Title: E3 ubiquitin-protein ligase RING2 (Rnf2), Mus musculus

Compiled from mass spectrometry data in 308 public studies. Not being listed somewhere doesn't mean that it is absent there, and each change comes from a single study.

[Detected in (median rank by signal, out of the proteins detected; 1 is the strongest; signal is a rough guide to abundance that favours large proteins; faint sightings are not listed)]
  E0771 cells; #680 of 6000 (1 study)
  inhibitory forebrain neurons; #640 of 3800 (1 study)
  retinal progenitor cells; #960 of 4700 (1 study)
  hepatoma cells; #1400 of 8600 (1 study)
  lung adenocarcinoma cells; #1200 of 5500 (1 study)
  pluripotent stem cells; #1300 of 7000 (1 study)
  mIMCD-3 cells; #1200 of 5100 (2 studies, 1100 to 1300)
  head; #1300 of 5800 (1 study)
  Pfa1 cells; #1100 of 4100 (1 study)
  neocortex; #1300 of 5100 (1 study)
  Neuro-2a cells; #1500 of 6900 (3 studies, 1500 to 1600)
  anterior presomitic mesoderm; #1600 of 7500 (1 study)
  posterior presomitic mesoderm; #1600 of 7400 (1 study)
  somites; #1700 of 7500 (1 study)
  forebrain excitatory neurons; #1400 of 4700 (1 study)
  blood progenitor cells; #1800 of 8300 (1 study)
  embryonic stem cells; #1400 of 4900 (26 studies, middle half 1300 to 1700)
  spermatocytes; #1700 of 7000 (1 study)
  tail tendon; #1000 of 2300 (1 study)
  small cell lung cancer cells; #1600 of 5700 (1 study)
  neural progenitor cells; #1500 of 4600 (2 studies, 1400 to 1600)
  spinal cord stem cell cultures; #1500 of 4900 (1 study)
  gastruloids; #1500 of 5000 (1 study)
  activated CD4+ T cells; #1500 of 4600 (2 studies, 1300 to 1800)
  glomerulus; #1600 of 5300 (2 studies, 1200 to 2100)
  spermatogonia; #1800 of 5900 (2 studies, 1700 to 1800)
  CD4+ T cells; #2000 of 7100 (7 studies, 1700 to 4100)
  round spermatids; #2100 of 7000 (1 study)
  kidney medullary cells; #1700 of 4200 (1 study)
  blastocyst; #1700 of 4400 (3 studies, 1200 to 2100)
  MIN6 cells; #2400 of 8300 (1 study)
  embryonic cerebral cortex; #2000 of 6200 (2 studies, 1000 to 3100)
  cortical neurons (Mus musculus with West Nile virus); #1800 of 4800 (1 study)
  intestinal epithelial cells; #2200 of 7300 (1 study)
  hematopoietic progenitor cells; #2100 of 6600 (1 study)
  Y1 cells; #1500 of 3400 (1 study)
  Hoxb8 progenitor cells; #1800 of 4800 (1 study)
  neural retina; #2100 of 6200 (2 studies, 2000 to 2200)
  MutuDC cells; #2200 of 6400 (1 study)
  activated B cells; #2400 of 7800 (2 studies, 2000 to 2700)
  marginal zone B cells; #1900 of 4900 (1 study)
  splenic marginal zone B cells; #1900 of 4900 (1 study)
  CGR8 cells; #2100 of 6000 (1 study)
  primary myoblasts; #1900 of 5000 (2 studies, 1500 to 2400)
  Ba/F3 cells; #2100 of 5300 (2 studies, 1900 to 2300)
  Hepa 1-6 cells; #2200 of 6100 (2 studies, 2100 to 2400)
  GT1-7 cells; #1900 of 4200 (1 study)
  lineage-negative bone marrow cells; #1800 of 4000 (1 study)
  neural stem cells; #1800 of 4000 (3 studies, 1500 to 1900)
  Th2 cells; #2500 of 7200 (2 studies, 2300 to 2700)
  late 1-cell embryo; #2100 of 5200 (2 studies, 1800 to 2400)
  CD8+ T cells; #2400 of 6600 (13 studies, middle half 1800 to 2800)
  LLC cells; #2200 of 5500 (1 study)
  pancreatic cancer cells; #2500 of 7100 (1 study)
  bone marrow pro/pre-B cells; #2000 of 4200 (1 study)
  T cells; #2400 of 6100 (3 studies, 2300 to 2500)
  retina; #2200 of 5300 (8 studies, middle half 1900 to 2700)
  pancreatic cancer organoids; #2200 of 5100 (1 study)
  microglia; #2400 of 6300 (7 studies, 940 to 3900)
  naive CD4+ T cells; #2000 of 4200 (2 studies, 1500 to 2500)
  embryonic fibroblasts; #2400 of 5900 (20 studies, middle half 2000 to 2600)
  naive CD8+ T cells; #2000 of 4300 (1 study)
  astrocytes; #2600 of 6800 (2 studies, 2500 to 2700)
  preMegE bone marrow progenitors; #2000 of 4200 (1 study)
  embryo; #2300 of 5400 (2 studies, 1600 to 3100)
  NIH-3T3 cells; #2200 of 4900 (7 studies, 1300 to 3000)
  Pfa1 embryonic fibroblasts; #1700 of 2800 (1 study)
  MII oocytes; #2300 of 5200 (2 studies, 2100 to 2600)
  NSC-34 cells; #2500 of 6300 (1 study)
  B16-F10 cells; #2800 of 7400 (1 study)
  cardiac outflow tract; #2600 of 6200 (1 study)
  iKras PDAC cells; #2300 of 5100 (1 study)
  T-cell blasts; #2100 of 4100 (1 study)
  late 2-cell embryo; #2400 of 5200 (2 studies, 2300 to 2500)
  cancer-associated fibroblasts; #2500 of 5500 (1 study)
  lymph node T cells; #2800 of 7000 (1 study)
  pre-B cells; #1900 of 3000 (2 studies, 1600 to 2100)
  spleen T cells; #2000 of 3300 (1 study)
  LM3 cells; #2600 of 5800 (1 study)
  cortical neurons; #2500 of 5500 (5 studies, 1900 to 2900)
  pancreatic epithelial cells; #2500 of 5400 (1 study)
  natural killer cells; #2300 of 4600 (2 studies, 2100 to 2500)
  CLU177 cells; #2200 of 4100 (1 study)
  cortical cultures; #1800 of 2700 (2 studies, 640 to 2900)
  lung tumor; #2500 of 5000 (2 studies, 1400 to 3700)
  cerebellum; #2800 of 6300 (6 studies, 1900 to 4700)
  muscle stem cells; #2800 of 5900 (2 studies, 2700 to 2900)
  neuroblastoma tumor; #3300 of 8200 (2 studies, 3300 to 3400)
  preCFU-E bone marrow progenitors; #2500 of 4400 (1 study)
  fibroblasts; #3000 of 6400 (2 studies, 2100 to 3800)
  fetal liver HSPCs; #2300 of 3800 (1 study)
  J774A.1 cells; #2900 of 5900 (1 study)
  intestine; #3300 of 7800 (2 studies, 2200 to 4400)
  ovary; #3100 of 6900 (2 studies, 2800 to 3400)
  spinal cord macrophages; #3500 of 8400 (1 study)
  BMA3.1A7 cells; #2900 of 5500 (1 study)
  embryo head; #3300 of 7400 (1 study)
  liver; #2900 of 5700 (15 studies, middle half 1700 to 4400)
  small intestine; #2800 of 5200 (1 study)
  MH22a cells; #3100 of 6300 (1 study)
  spleen; #3500 of 7800 (8 studies, middle half 3200 to 4300)
  B16 cells; #3000 of 5600 (1 study)
  splenic red pulp macrophages; #3200 of 6400 (1 study)
  large intestine; #3400 of 7300 (1 study)
  podocytes; #3400 of 7400 (1 study)
  BV-2 cells; #3200 of 6200 (3 studies, 1900 to 3900)
  cultured microglia; #3400 of 7000 (1 study)
  heart left ventricle; #2900 of 5000 (1 study)
  AML cells; #3100 of 5600 (1 study)
  primary neurons; #4000 of 9200 (1 study)
  MEF cells; #3000 of 5100 (1 study)
  bone marrow inflammatory monocytes; #3400 of 6700 (1 study)
  thymus; #3700 of 7800 (3 studies, 2500 to 4300)
  spleen B cells; #3200 of 5900 (2 studies, 2900 to 3500)
  ML-1 cells; #3500 of 7000 (1 study)
  mini-oocytes; #3300 of 6000 (1 study)
  immortalized bone marrow-derived macrophages; #3200 of 5700 (2 studies, 2700 to 3600)
  testis; #3600 of 7200 (5 studies, 2000 to 4600)
  subcutaneous adipose tissue; #4000 of 8700 (1 study)
  spinal cord neural stem cells; #3200 of 5400 (1 study)
  N9 microglia; #3500 of 6300 (1 study)
  activated splenocytes; #3100 of 5000 (1 study)
  kidney; #3500 of 6400 (4 studies, 2500 to 4000)
  cortical cultures (Mus musculus with Human alphaherpesvirus 1); #2800 of 4100 (1 study)
  visceral adipose tissue; #3500 of 6400 (2 studies, 2700 to 4300)
  IMG microglial cells; #3900 of 7700 (2 studies, 3800 to 4100)
  cytotoxic T cells; #3700 of 6700 (4 studies, 3000 to 4400)
  intestinal organoids; #3300 of 5300 (2 studies, 2600 to 4100)
  RAW264.7 cells; #3300 of 5300 (3 studies, 2400 to 3500)
  bone marrow; #4000 of 7600 (2 studies, 3800 to 4200)
  blood myeloid cells; #3600 of 6000 (1 study)
  lung; #4100 of 7900 (7 studies, 3100 to 6000)
  cortical astrocytes; #3800 of 6500 (1 study)
  brown adipose tissue; #4200 of 7900 (1 study)
  tenocytes; #3700 of 6200 (1 study)
  pancreatic islets; #3600 of 5900 (3 studies, 3400 to 4400)
  Th17 cells; #3700 of 6000 (1 study)
  bEnd.3 cells; #3500 of 5600 (1 study)
  immortalized macrophages; #3300 of 4900 (1 study)
  glomeruli; #4700 of 9700 (1 study)
  stomach; #4200 of 7700 (3 studies, 3500 to 4400)
  forebrain; #4300 of 7600 (1 study)
  colon; #4800 of 9400 (2 studies, 3500 to 6200)
  heart; #4000 of 6500 (2 studies, 3800 to 4200)
  colon epithelial cells; #4400 of 7700 (1 study)
  B cells; #4100 of 6800 (2 studies, 3000 to 5200)
  diaphragm; #3900 of 6100 (1 study)
  γδT17 cells; #4000 of 6100 (1 study)
  bone marrow-derived macrophages; #4300 of 7000 (2 studies, 4000 to 4600)
  thoracic aorta; #4600 of 7900 (1 study)
  kidney glomerulus; #4900 of 8800 (1 study)
  skeletal muscle; #4500 of 7500 (2 studies, 4100 to 4900)
  brain; #5100 of 9400 (3 studies, 3100 to 5800)
  cerebral cortex; #4400 of 6900 (4 studies, 1800 to 4900)
  pancreas; #4800 of 7900 (1 study)
  gonadal adipose tissue; #4300 of 6400 (1 study)
  mast cells; #4400 of 6600 (1 study)
  C2C12 cells; #4700 of 7200 (1 study)
  subcutaneous white adipose tissue; #4700 of 7100 (2 studies, 3900 to 5400)
  sciatic nerve; #4800 of 7100 (2 studies, 4700 to 4900)
  hippocampus; #4700 of 6700 (5 studies, 3000 to 4900)
  hippocampal neurons; #5400 of 8000 (1 study)
  dorsal root ganglion; #5700 of 8800 (2 studies, 5200 to 6300)

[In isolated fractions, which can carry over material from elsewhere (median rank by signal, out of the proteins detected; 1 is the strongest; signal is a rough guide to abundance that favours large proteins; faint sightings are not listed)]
  embryonic stem cells, nucleus; #440 of 4900 (2 studies, 380 to 490)
  embryonic stem cells, nuclear extract; #440 of 3200 (2 studies, 360 to 520)
  embryonic stem cells, chromatin; #510 of 3500 (5 studies, 290 to 840)
  pluripotent stem cells, chromatin; #740 of 5600 (1 study)
  brain, pericentric heterochromatin; #600 of 2800 (1 study)
  leptotene/zygotene spermatocytes, chromatin; #480 of 1700 (1 study)
  embryonic stem cells, mitotic chromosomes; #690 of 3100 (1 study)
  brain, nucleus; #690 of 3100 (1 study)
  stem cells, chromatin; #840 of 4300 (1 study)
  forebrain excitatory neurons, nucleus; #640 of 2100 (1 study)
  epiblast stem cells, chromatin; #880 of 4000 (1 study)
  early differentiated embryonic stem cells, chromatin; #900 of 4200 (1 study)
  C2C12 cells, nucleus; #1200 of 5800 (1 study)
  mesothelial cells, membranes; #1600 of 6000 (1 study)
  small intestinal epithelial cells, membranes; #1900 of 6400 (1 study)

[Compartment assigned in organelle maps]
  nucleus, including nuclear pore complex; cortical neurons
  nuclear chromatin; E14TG2a cells
  chromatin; E14TG2a cells

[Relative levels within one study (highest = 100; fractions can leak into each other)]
  microglia 100, BV-2 cells 30, cultured microglia 21
  fractions of neural stem cells: nucleus 100, whole 28, cytosol 15
  olfactory bulb 100, cerebellum 96, hippocampus 70, septum 66, down to tectum 45

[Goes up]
  blastocysts from C57BL/6J female x PWK/PhJ male mice, cultured in vitro from 8-cell embryos vs full-grown oocytes of C57BL/6J female mice | blastocyst vs full-grown oocyte | quantified only in Blastocyst (n=2)
  cultured mouse keratinocytes co-cultured with dermal fibroblasts | Foxn1 overexpression vs GFP control, both in hypoxia | 1.7×
  kidney of adult male C57Bl6 mice | 30% caloric restriction vs ad libitum feeding, both with vehicle | quantified only in restriction + vehicle (n=5)
  oocyte-like cells (mini-oocytes) induced in culture from mouse embryonic stem cells vs fully grown oocytes collected from ovaries of mice | 4F mini-oocytes (day 21) vs in vivo fully grown oocytes | 2.5× (n=3)
  oocyte-like cells (mini-oocytes) induced in culture from mouse embryonic stem cells vs fully grown oocytes collected from ovaries of mice | 8F mini-oocytes (day 21) vs in vivo fully grown oocytes | 2.6× (n=3)
  sorted male germ cells from mouse testis | early pachytene vs zygotene spermatocytes | 1.7× (n=3)
  testes of adult mice | Mov10l1 conditional knockout vs littermate control | 2.1× (n=5)

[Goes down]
  splenic CD23+ B cells from mice, purified and stimulated in vitro | TLR9 ligand added vs none, in wild-type B cells stimulated with anti-IgM and anti-CD40 | 1.4× (n=4)
  splenic CD23+ B cells from mice, purified and stimulated in vitro | TLR9 ligand added vs none, in Rock1 knockout B cells stimulated with anti-IgM and anti-CD40 | 1.5× (n=4)
  brain of C57BL/6J mice | 4 weeks vs 1 week of age | 4.2× (n=9)
  heart tissue of mice | heterozygous Chchd10 mutant knock-in vs wild type | 1.7× (n=4)
  neutrophils differentiated from mouse Hoxb8 cells for 4 days vs mouse Hoxb8 cell-derived progenitors, before differentiation | day 4 neutrophils vs day 0 progenitors, control cells | 4.7× (n=3)
  kidney of C57BL/6J mice | 4 weeks vs 1 week of age | 2.6× (n=10)
  liver of C57BL/6J mice | 4 weeks vs 1 week of age | 2.4× (n=10)
  livers of adult female mice after 24 h fasting | hepatocyte Tsc1 knockout with RagA GTP vs wild type | 1.3× (n=4)
  mouse macrophages in culture | Neisseria OMVs (50 µg/mL, 24 h) vs PBS | 1.7× (n=3)
  pancreatic islets of female mice | beta-cell Vps41 knockout vs floxed control | 1.9× (n=3)
  primary myoblasts isolated from mouse gastrocnemius muscle and expanded in culture | ERK inhibitor (24 h) vs DMSO | 3.8× (n=3)
  sciatic nerve of C57BL/6J mice | 14-week-old vs 4-week-old females | 1.6× (n=3)
  sorted male germ cells from mouse testis | zygotene vs leptotene spermatocytes | 1.6× (n=3)
  subcutaneous white adipose tissue of male C57BL/6J mice | cold (5 °C) vs thermoneutral (30 °C), 3 weeks | 1.6× (n=5)

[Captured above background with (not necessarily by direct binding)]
  streptavidin pull-downs from mouse cells expressing ectromelia virus C15 protein constructs | C15-TurboID proximity labeling vs 802-TurboID control | 4.2× (n=5)
  streptavidin pull-downs of EdU-labelled DNA-bound proteins from murine polyomavirus-infected C57 mouse embryonic fibroblasts | EdU pulse vs DMSO control, harvested immediately | 20× (n=5)
  streptavidin pull-downs of EdU-labelled DNA-bound proteins from murine polyomavirus-infected C57 mouse embryonic fibroblasts | EdU pulse-chase (2 h) vs DMSO control with 2 h chase | 6.3× (n=5)
  streptavidin pull-downs of nuclear lysates from mouse embryonic stem cells expressing BASU-tagged constructs | CBX7 reader-BASU pull-down vs nuclear BASU alone | 3× (n=4)
  streptavidin pull-downs of nuclear lysates from mouse embryonic stem cells expressing BASU-tagged constructs | CBX7-TAF3 dual reader-BASU pull-down vs nuclear BASU alone | 3.2× (n=4)
  streptavidin pull-downs of nuclear lysates from mouse embryonic stem cells expressing BASU-tagged constructs | TAF3 reader-BASU pull-down vs nuclear BASU alone | 2.4× (n=4)
  anti-FLAG pull-downs from crosslinked chromatin of mouse embryonic stem cells | Morc3-3xFLAG pull-down vs untagged control pull-down | quantified only in Morc3-FLAG (n=3)
  anti-FLAG pull-downs from crosslinked chromatin of mouse embryonic stem cells | wild-type Morc3-3xFLAG rescue pull-down vs untagged control pull-down | quantified only in Morc3 wt rescue (n=3)
  anti-FLAG pull-downs from nuclear extracts of mouse embryonic stem cells | Flag-SUZ12-L pull-down vs untagged Suz12 knockout | 13× (n=3)
  anti-FLAG pull-downs from nuclear extracts of mouse embryonic stem cells | Flag-SUZ12-S pull-down vs untagged Suz12 knockout | 13× (n=3)
  anti-mAID pull-downs from nuclear extracts of mouse embryonic stem cells with endogenous BRD2-mAID-V5 | BRD2 (anti-mAID) pull-down vs IgG control | 2.6× (n=3)
  streptavidin pull-downs from mouse gastruloids expressing a p300 proximity-labelling fusion | biotin-labelled p300 proximity pull-down vs no-biotin control | 2.8× (n=3)
  streptavidin pull-downs of biotinylated proteins from S-phase synchronized mouse NIH3T3 cells | MCM2-TurboID pull-down vs control | quantified only in MCM2 (n=2)

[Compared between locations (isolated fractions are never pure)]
  Mus musculus | cerebellum vs frontal cortex | 1.6× higher (n=8)
  Mus musculus nuclear extract | kidney vs liver, ZT4 | 1.6× higher (n=3)
  Mus musculus nuclear extract | kidney vs liver, ZT10 | 1.6× higher (n=3)
  Mus musculus nuclear extract | lung vs liver, ZT7 | 1.5× lower (n=3)
  mouse neural stem cells | nucleus vs whole cell input | 3.5× higher (n=4)
  mouse neural stem cells | nucleus vs cytosol | 6.5× higher (n=4)
  Mus musculus | outer nuclear layer vs photoreceptor segments, in control mice | 34× higher (n=6)
  Mus musculus T-cell blasts | TIS vs parental cell lysate | 42× lower (n=3)

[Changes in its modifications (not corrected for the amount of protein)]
  S143 phosphorylation (Q9CQJ4): ULK1/ULK2 double knockout mouse embryonic fibroblasts | human ULK1 re-expression vs vector control, both starved in HBSS | 3.8× higher (n=5)
  S41 phosphorylation (Q9CQJ4): mouse embryonic stem cells (E14TG2a) differentiated towards epiblast-like cells | 30 min of epiblast-like cell induction vs untreated | 4.1× higher (n=4)
  S41 phosphorylation (Q99496): Erk1-knockout, Erk2-null mouse embryonic stem cells expressing analogue-sensitive Erk2 Q103A and inducible cRAF-ErT2 | 4OHT induction of cRAF-ErT2 (2 h) vs non-induced, both with DMSO | 2.2× higher (n=3)
  S41 phosphorylation (Q99496): Erk1-knockout, Erk2-null mouse embryonic stem cells expressing analogue-sensitive Erk2 Q103A and inducible cRAF-ErT2 | 1-NM-PP1 vs DMSO pretreatment, both with 4OHT induction | 1.8× lower (n=3)